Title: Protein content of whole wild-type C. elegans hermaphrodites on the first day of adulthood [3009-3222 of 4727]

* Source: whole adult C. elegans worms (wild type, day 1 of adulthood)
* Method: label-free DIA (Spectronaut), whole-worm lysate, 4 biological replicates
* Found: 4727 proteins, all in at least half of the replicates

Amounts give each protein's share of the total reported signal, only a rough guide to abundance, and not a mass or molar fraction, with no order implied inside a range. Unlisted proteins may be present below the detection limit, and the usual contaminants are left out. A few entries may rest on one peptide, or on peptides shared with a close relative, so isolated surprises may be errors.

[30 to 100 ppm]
* aakb-2 (AMP-Activated Kinase Beta subunit)
* acl-7 (ACyLtransferase-like)
* arrd-14 (ARRestin Domain protein)
* B0303.7 (Uncharacterized protein B0303.7)
* C08B6.8 (Probable oligoribonuclease)
* C17G10.2 (Cns1/TTC4 wheel domain-containing protein)
* C29G2.6 (Uncharacterized protein C29G2.6)
* C30F12.5 (AbLIM_anchor domain-containing protein)
* C36B7.6 (Cleft lip and palate transmembrane protein 1 homolog)
* C44B7.11 (Putative endoplasmic reticulum metallopeptidase 1-B)
* C45E5.1 (Glycerol-3-phosphate phosphatase)
* C45G9.5 (Uncharacterized protein C45G9.5)
* C47B2.9 (RNA-binding S4 domain-containing protein)
* C50F2.3 (Pre-mRNA-splicing factor SYF1)
* C51E3.9 (Methyltransf_11 domain-containing protein)
* C55A6.3 (DeHydrogenases, Short chain)
* ccct-1 (Coiled-coil and C2 domain-containing protein 1-like)
* ccr-4 (CCR (Yeast CCR4/NOT complex component) homolog)
* cec-5 (C.Elegans Chromodomain protein)
* CELE_D1086.1 (T20D4.11-like domain-containing protein)
* CELE_D1086.7 (CW domain-containing protein)
* CELE_D2030.2 (ATP-dependent Clp protease ATP-binding subunit clpX-like, mitochondrial)
* CELE_F08G12.2 (U5 small nuclear ribonucleoprotein 40 kDa protein)
* CELE_F17A9.4 (NADH:flavin oxidoreductase/NADH oxidase N-terminal domain-containing protein)
* CELE_F20A1.10 (Transcellular chaperone signaling (X)cross tissue)
* CELE_F25H9.6 (Flavoprotein domain-containing protein)
* CELE_F28H1.4 (MARVEL domain-containing protein)
* CELE_F32H2.10 (Integrator complex subunit 1 R4 domain-containing protein)
* CELE_F35A5.1 (Titin-like)
* CELE_F40F12.7 (histone acetyltransferase)
* CELE_F52C12.6 (non-specific serine/threonine protein kinase)
* CELE_F53F8.5 (SAM domain-containing protein)
* CELE_K03B4.1 (Seryl-tRNA synthetase)
* CELE_K05C4.5 (WD_REPEATS_REGION domain-containing protein)
* CELE_K07C5.2 (NADP-dependent oxidoreductase domain-containing protein)
* CELE_K08C7.1 (MFS domain-containing protein)
* CELE_R09E12.9 (DUF4440 domain-containing protein)
* CELE_T01B7.5 (Sas10 C-terminal domain-containing protein)
* CELE_T10H9.8 (EF-hand domain-containing protein)
* CELE_W04G3.5 (Ribose-phosphate pyrophosphokinase N-terminal domain-containing protein)
* CELE_W08E3.2 (Protein CASC3)
* CELE_Y105E8A.2 (Endoplasmic reticulum lectin 1)
* CELE_Y23H5B.6 (RNA helicase)
* CELE_Y43F4B.9 (methylated diphthine methylhydrolase)
* CELE_Y44E3A.6 (FHA domain-containing protein)
* CELE_Y54G11A.3 (RNA helicase)
* CELE_Y61A9LA.10 (Bms1-type G domain-containing protein)
* CELE_Y75B8A.14 (GPN-loop GTPase 3)
* CELE_Y95B8A.8 (DZF domain-containing protein)
* CELE_ZK1320.13 (Purkinje cell protein 4-like protein 1)
* CELE_ZK546.2 (Disease resistance R13L4/SHOC-2-like LRR domain-containing protein)
* chpf-1 (Calcineurin-like EF-Hand Protein Family member)
* ckc-1 (Choline Kinase C)
* clec-57 (C-type LECtin)
* cls-2 (Protein CLASP-2)
* csn-2 (COP9 signalosome complex subunit 2)
* cul-2 (Cullin-2)
* dhs-20 (DeHydrogenases, Short chain)
* dpl-1 (Transcription factor dpl-1)
* edc-3 (Yeast Enhancer of DeCapping homolog)
* egg-1 (LDL receptor repeat-containing protein egg-1)
* egl-27 (Uncharacterized protein)
* ego-2 (Enhancer of Glp-One (Glp-1))
* erl-1 (Erlin)
* exos-2 (Exosome complex component RRP4 homolog)
* F54F2.9 (Uncharacterized protein F54F2.9)
* far-5 (Fatty Acid/Retinol binding protein)
* flp-28 (FMRF-Like Peptide)
* frg-1 (Protein FRG1 homolog)
* gly-7 (Probable N-acetylgalactosaminyltransferase 7)
* gpx-1 (Glutathione peroxidase 1)
* hch-1 (Zinc metalloproteinase nas-34)
* hex-2 (HEXosaminidase)
* hrde-1 (Argonaute protein hrde-1)
* immp-2 (Inner Mitochondrial Membrane Protease)
* isw-1 (Chromatin-remodeling complex ATPase chain isw-1)
* let-502 (Rho-associated protein kinase let-502)
* mrp-2 (ABC-type glutathione-S-conjugate transporter)
* mrpl-13 (Mitochondrial Ribosomal Protein, Large)
* mrps-21 (Mitochondrial Ribosomal Protein, Small)
* natc-1 (N-alpha-AcetylTransferase C complex subunit)
* ncx-1 (Na/Ca eXchangers)
* nduf-2.2 (NADH Ubiquinone oxidoreductase Fe-S protein)
* pitr-1 (Phosphate transporter)
* poml-2 (PON (Paraoxonase) and MEC-6 Like)
* ppfr-2 (Protein Phosphatase Four Regulatory subunit)
* prmt-7 (Protein arginine N-methyltransferase 7)
* R05D3.9/R05D3.10 (Uncharacterized protein R05D3.9)
* R05G6.4 (Nitric oxide synthase-interacting protein homolog)
* rab-3 (Ras-related protein Rab-3)
* rnp-1 (RNA-binding protein rnp-1)
* rpoa-1 (DNA-directed RNA polymerase subunit)
* scm-1 (Secretory carrier-associated membrane protein)
* sdz-27 (SKN-1 Dependent Zygotic transcript)
* skat-1 (Probable amino acid transporter skat-1)
* sna-1 (Small Nuclear RNA (snRNA) Associated protein)
* sptf-3 (Specificity protein transcription factor 3)
* ssq-2 (Sperm-Specific family, class Q)
* tag-131 (Neuferricin homolog)
* tag-280 (Transmembrane protein)
* thoc-1 (THO Complex (Transcription factor/nuclear export) subunit)
* tli-1 (ToLlIp homolog)
* tps-2 (Alpha,alpha-trehalose-phosphate synthase [UDP-forming] 2)
* ubh-1 (Ubiquitin carboxyl-terminal hydrolase)
* unc-25 (Glutamic acid decarboxylase)
* unc-94 (Tropomodulin)
* usp-39 (Ubiquitin Specific Protease)
* vps-25 (Related to yeast Vacuolar Protein Sorting factor)
* wdr-5.1 (WD repeat-containing protein wdr-5.1)
* znf-593 (Zinc finger protein 593 homolog)

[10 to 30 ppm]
* B0024.10 (TUG ubiquitin-like domain-containing protein)
* B0205.10 (Uncharacterized protein)
* B0393.9 (Insulin/EGF-Receptor L Domain protein)
* B0495.5 (Uncharacterized protein B0495.5)
* bcs-1 (BCS1 (Mitochondrial chaperone) homolog)
* C14H10.3 (Pyridoxal-dependent decarboxylase domain-containing protein 1)
* C28G1.5 (RING-type domain-containing protein)
* C46C2.5 (DUF19 domain-containing protein)
* cebp-1 (CCAAT/enhancer-binding protein homolog 1)
* CELE_F10C1.9 (Lamin)
* CELE_F13H8.2 (Small-subunit processome Utp12 domain-containing protein)
* CELE_F15B9.10 (TPM domain-containing protein)
* CELE_F22D6.2 (AN1-type domain-containing protein)
* CELE_F33H2.2 (Protein FAM91A1)
* CELE_K04G2.9 (MARVEL domain-containing protein)
* CELE_M01B12.4 (Ensconsin)
* CELE_M04C9.3 (Pyroglutamyl-peptidase 1)
* CELE_M7.8 (aralkylamine N-acetyltransferase)
* CELE_R11H6.4 (Shugoshin_C domain-containing protein)
* CELE_R74.8 (RING-type domain-containing protein)
* CELE_T12G3.4 (Strictosidine synthase conserved region domain-containing protein)
* CELE_W02A11.1 (tRNA (adenine(58)-N(1))-methyltransferase catalytic subunit TRMT61A)
* CELE_W06E11.1 (RNB domain-containing protein)
* CELE_W09D10.1 (Arf-GAP domain-containing protein)
* CELE_Y104H12D.3 (sphinganine-1-phosphate aldolase)
* CELE_Y39B6A.5 (Secreted protein)
* CELE_Y39G10AR.9 (WD_REPEATS_REGION domain-containing protein)
* CELE_Y45F3A.9 (rRNA methyltransferase 1, mitochondrial)
* CELE_Y48B6A.13 (Diphosphomevalonate decarboxylase)
* CELE_Y54E10BR.4 (RNA-binding protein NOB1)
* CELE_Y54F10AL.1 (GDT1 family protein)
* CELE_Y54G11A.17 (L51_S25_CI-B8 domain-containing protein)
* CELE_Y67D2.7 (Early ELOngation arrest)
* CELE_ZK973.11 (Thioredoxin domain-containing protein)
* cku-80 (ATP-dependent DNA helicase II subunit 2)
* clec-265 (C-type LECtin)
* clp-7 (CaLPain family)
* clpp-1 (ATP-dependent Clp protease proteolytic subunit 1, mitochondrial)
* cpna-2 (Copine family protein 2)
* cyn-10 (Peptidyl-prolyl cis-trans isomerase 10)
* ddi-1 (Protein DDI1 homolog 1)
* dhp-1 (Dihydropyrimidinase 1)
* dhs-2 (DeHydrogenases, Short chain)
* dlc-2 (Probable dynein light chain 2, cytoplasmic)
* dnj-17 (DNaJ domain (Prokaryotic heat shock protein))
* dod-18 (Downstream Of DAF-16 (Regulated by DAF-16))
* dut-1 (DeoxyUTPase)
* eif-2bdelta (Eukaryotic Initiation Factor)
* elpc-3 (Elongator complex protein 3)
* exl-1 (Chloride intracellular channel exl-1)
* F12F6.7 (Probable DNA polymerase delta small subunit)
* F54F2.7 (Uncharacterized protein F54F2.7)
* F58H1.3 (Enolase-phosphatase E1)
* fipp-1 (Factor Interacting with Poly(A) Polymerase)
* fntb-1 (FarNesylTransferase, Beta subunit)
* frl-1 (FRL (Formin Related gene in Leukocytes) homolog)
* glt-3 (Putative sodium-dependent excitatory amino acid transporter glt-3)
* him-1 (Structural maintenance of chromosomes protein 1)
* hmg-4 (FACT complex subunit SSRP1-A)
* hum-5 (Heavy chain, Unconventional Myosin)
* inx-14 (Innexin-14)
* jhdm-1 (JmjC domain-containing histone demethylation protein 1)
* lin-40 (DIOX_N domain-containing protein)
* lron-9 (ELRR (Extracellular Leucine-Rich Repeat) ONly)
* lsm-5 (LSM Sm-like protein)
* mbk-1 (Dual specificity tyrosine-phosphorylation-regulated kinase mbk-1)
* mep-1 (MOG interacting and ectopic P-granules protein 1)
* mnat-1 (MNAT (Menage a trois) TFIIH subunit)
* moc-1 (MOlybdenum Cofactor biosynthesis)
* mrpl-11 (Large ribosomal subunit protein uL11m)
* mrps-2 (Mitochondrial Ribosomal Protein, Small)
* mutd-1 (Biogenesis of lysosome-related organelles complex 1 subunit 5)
* nath-10 (RNA cytidine acetyltransferase)
* nlp-10 (Neuropeptide-Like Protein)
* npp-15 (Nuclear pore complex protein 15)
* npp-22 (Nucleoporin ndc-1)
* npp-6 (Nuclear Pore complex Protein)
* nuaf-3 (NADH:Ubiquinone oxidoreductase Assembly Factor)
* odr-8 (Ufm1-specific protease)
* pdpr-1 (Pyruvate Dehydrogenase Phosphatase Regulatory subunit)
* pezo-1 (Piezo-type mechanosensitive ion channel component 1)
* pmp-2 (Peroxisomal Membrane Protein related)
* pqn-39 (Prion-like-(Q/N-rich)-domain-bearing protein)
* prp-3 (Yeast PRP (Splicing factor) related)
* ptr-23 (PaTched Related family)
* raga-1 (RAs-related GTP-binding protein A)
* ric-8 (Chaperone ric-8)
* saps-1 (Serine/threonine-protein phosphatase 6 regulatory subunit)
* sdz-24 (SKN-1 Dependent Zygotic transcript)
* sel-1 (S5 DRBM domain-containing protein)
* smr-1 (SMN (Survival of Motor Neuron protein) Related)
* srp-6 (Serine or cysteine protease inhibitor)
* swan-1 (Seven WD repeats, AN11 family)
* swsn-6 (SWI/SNF nucleosome remodeling complex component)
* sym-1 (SYM-1 protein)
* tag-267 (Major sperm protein)
* tag-321 (Transmembrane protein 65)
* ttr-7 (TransThyretin-Related family domain)
* ufd-2 (Ubiquitin conjugation factor E4 ufd-2)
* unc-73 (DH domain-containing protein)
* wve-1 (WAVE (Actin cytoskeleton modulator) homolog)
* Y39B6A.33 (Ribosome biogenesis protein NOP53)
* ZK1098.4 (Translation initiation factor eIF2B subunit alpha)
* ZK632.2 (Uncharacterized protein ZK632.2)